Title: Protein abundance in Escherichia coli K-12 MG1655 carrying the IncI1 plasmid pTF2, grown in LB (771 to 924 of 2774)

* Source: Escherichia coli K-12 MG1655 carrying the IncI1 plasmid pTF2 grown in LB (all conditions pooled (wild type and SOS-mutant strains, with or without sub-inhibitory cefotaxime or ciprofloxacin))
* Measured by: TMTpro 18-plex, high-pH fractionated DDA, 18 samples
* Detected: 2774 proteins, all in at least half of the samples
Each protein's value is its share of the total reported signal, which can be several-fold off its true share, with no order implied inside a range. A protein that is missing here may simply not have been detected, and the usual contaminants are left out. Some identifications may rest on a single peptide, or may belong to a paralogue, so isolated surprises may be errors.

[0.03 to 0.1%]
* appC, cytochrome bd-II subunit 1
* btuE, thioredoxin/glutathione peroxidase BtuE
* can, carbonic anhydrase 2
* cdd, cytidine/deoxycytidine deaminase
* cmk, cytidylate kinase
* cpoB, cell division coordinator CpoB
* dcyD, D-cysteine desulfhydrase
* deaD, ATP-dependent RNA helicase DeaD
* epd, D-erythrose-4-phosphate dehydrogenase
* exuR, DNA-binding transcriptional repressor ExuR
* fldA, flavodoxin 1
* ghrB, glyoxylate reductase
* glgA, glycogen synthase
* glnQ, L-glutamine ABC transporter ATP binding subunit
* gstB, glutathione S-transferase GstB
* gudD, D-glucarate dehydratase
* hsdS, type I restriction enzyme EcoKI specificity subunit
* hslV, peptidase component of the HslVU protease
* lcl[1272], ParA family protein
* lptB, lipopolysaccharide transport system ATP binding protein LptB
* mnmG, 5-carboxymethylaminomethyluridine-tRNA synthase subunit MnmG
* moeA, molybdopterin molybdotransferase
* mprA, DNA-binding transcriptional regulator MprA
* mrcA, peptidoglycan glycosyltransferase/peptidoglycan DD-transpeptidase MrcA
* msbA, ATP-binding lipopolysaccharide transport protein
* nnr, NAD(P)HX epimerase/NAD(P)HX dehydratase
* patZ, peptidyl-lysine N-acetyltransferase
* purR, DNA-binding transcriptional repressor PurR
* rfbD, dTDP-4-dehydrorhamnose reductase
* ribD, fused diaminohydroxyphosphoribosylaminopyrimidine deaminase/5-amino-6-(5-phosphoribosylamino)uracil reductase
* roxA, 50S ribosomal protein L16-arginine 3-hydroxylase
* rsmB, 16S rRNA m(5)C967 methyltransferase
* rsmH, 16S rRNA m(4)C1402 methyltransferase
* rsuA, 16S rRNA pseudouridine(516) synthase
* sapA, putative periplasmic binding protein SapA
* seqA, negative modulator of initiation of replication
* serA, phosphoglycerate dehydrogenase
* speD, S-adenosylmethionine decarboxylase proenzyme
* sufD, Fe-S cluster scaffold complex subunit SufD
* trhP, tRNA wobble base hydroxylation protein TrhP
* truD, tRNA pseudouridine(13) synthase
* wecC, UDP-N-acetyl-D-mannosamine dehydrogenase
* wzzE, enterobacterial common antigen polysaccharide co-polymerase
* ybfF, esterase
* ybhG, HlyD_D23 family protein YbhG
* ydhR, putative monooxygenase YdhR
* yedP, putative mannosyl-3-phosphoglycerate phosphatase
* yejK, nucleoid-associated protein YejK
* yhiI, putative membrane fusion protein YhiI
* yieF, quinone reductase
* zntA, Zn(2(+))/Cd(2(+))/Pb(2(+)) exporting P-type ATPase

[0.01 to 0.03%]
* aceK, isocitrate dehydrogenase kinase/phosphatase
* ahr, NADPH-dependent aldehyde reductase Ahr
* alaA, glutamate--pyruvate aminotransferase AlaA
* aroB, 3-dehydroquinate synthase
* clpP, ATP-dependent Clp protease proteolytic subunit
* clsA, cardiolipin synthase A
* cspG, cold shock protein CspG
* cydC, glutathione/L-cysteine ABC exporter subunit CydC
* cysE, serine acetyltransferase
* dadX, alanine racemase 2
* djlA, co-chaperone protein DjlA
* dolP, division and outer membrane stress-associated lipid-binding lipoprotein
* dsbC, protein disulfide isomerase DsbC
* fabY, putative fatty acid biosynthesis enzyme FabY
* fdoH, formate dehydrogenase O subunit beta
* fklB, peptidyl-prolyl cis-trans isomerase FklB
* folC, bifunctional folylpolyglutamate synthetase/dihydrofolate synthetase
* fur, DNA-binding transcriptional dual regulator Fur
* garD
* gcvT, aminomethyltransferase
* glcG, putative heme-binding protein GlcG
* glk, glucokinase
* gpsA, glycerol-3-phosphate dehydrogenase
* gpt, xanthine-guanine phsophoribosyltransferase
* greA, transcription elongation factor GreA
* hcxB, hydroxycarboxylate dehydrogenase B
* hisJ, histidine ABC transporter periplasmic binding protein
* hmp, nitric oxide dioxygenase
* hxpB, hexitol phosphatase B
* ilvD, dihydroxy-acid dehydratase
* kdgK, 2-dehydro-3-deoxygluconokinase
* kdsD, D-arabinose 5-phosphate isomerase KdsD
* lhgD, L-2-hydroxyglutarate dehydrogenase
* lolA, outer membrane lipoprotein carrier protein
* lplA, lipoate--protein ligase A
* lsrB, Autoinducer-2 ABC transporter periplasmic binding protein
* mak, fructokinase
* malT, DNA-binding transcriptional activator MalT
* metJ, DNA-binding transcriptional repressor MetJ
* minE, Z-ring positioning protein MinE
* mnmE, 5-carboxymethylaminomethyluridine-tRNA synthase GTPase subunit
* mukF, chromosome partitioning protein MukF
* murC, UDP-N-acetylmuramate--L-alanine ligase
* murI, glutamate racemase
* mutL, DNA mismatch repair protein MutL
* nemA, N-ethylmaleimide reductase
* nikA, Ni(2(+)) ABC transporter periplasmic binding protein
* nuoB, NADH:quinone oxidoreductase subunit B
* oppF, murein tripeptide ABC transporter/oligopeptide ABC transporter ATP binding subunit OppF
* orn, oligoribonuclease
* oxyR, DNA-binding transcriptional dual regulator OxyR
* pcnB, poly(A) polymerase I
* pdxI, pyridoxal reductase
* phoP, DNA-binding transcriptional dual regulator PhoP
* phoU, negative regulator of the pho regulon
* pilL, type IV pilus biogenesis lipoprotein PilL
* potA, spermidine preferential ABC transporter ATP binding subunit
* ppsR, phosphoenolpyruvate synthetase regulatory protein
* prfA, peptide chain release factor RF1
* psd, phosphatidylserine decarboxylase proenzyme
* pstB, phosphate ABC transporter ATP binding subunit
* rcsF, sensor lipoprotein RcsF
* rdgC, nucleoid-associated protein RdgC
* ribA, GTP cyclohydrolase 2
* ribC, riboflavin synthase
* rlpA, rare lipoprotein RlpA
* rob, DNA-binding transcriptional dual regulator Rob
* rodZ, cytoskeleton protein RodZ
* rpoZ, RNA polymerase subunit omega
* rpsU, 30S ribosomal subunit protein S21
* rseP, intramembrane zinc metalloprotease RseP
* solA, N-methyl-L-tryptophan oxidase
* spoT, bifunctional (p)ppGpp synthase/hydrolase SpoT
* sppA, protease IV, a signal peptide peptidase
* stpA, DNA-binding transcriptional repressor StpA with RNA chaperone activity
* sufA, iron-sulfur cluster insertion protein SufA
* sufS, L-cysteine desulfurase
* tabA, DUF386 domain-containing toxin-antitoxin biofilm protein TabA
* tas, putative NADP(H)-dependent aldo-keto reductase Tas
* tatA, twin arginine protein translocation system - TatA protein
* thyA, thymidylate synthase
* tolA, Tol-Pal system protein TolA
* traP, IncI1-type conjugal transfer protein TraP
* tyrR, DNA-binding transcriptional dual regulator TyrR
* yaiL, DUF2058 domain-containing protein YaiL
* ycbJ, putative phosphotransferase YcbJ
* yccU, putative HspQ acetyl donor
* yciO, putative RNA-binding protein YciO
* ydhF, putative oxidoreductase YdhF
* yeiP, elongation factor P-like protein YeiP
* yfcZ, DUF406 domain-containing protein YfcZ
* yfgD, putative oxidoreductase YfgD
* ygdI, DUF903 domain-containing lipoprotein YgdI
* ygeW, putative carbamoyltransferase YgeW
* ygeY, putative peptidase YgeY
* yggL, putative ribosome assembly factor YggL
* yghU, disulfide reductase/organic hydroperoxide reductase
* yhaJ, DNA-binding transcriptional activator YhaJ
* yidA, sugar phosphatase YidA
* yiiM, 6-hydroxyaminopurine reductase
* yiiS, DUF406 domain-containing protein YiiS
* yniA, putative kinase YniA
* yohF, putative oxidoreductase YohF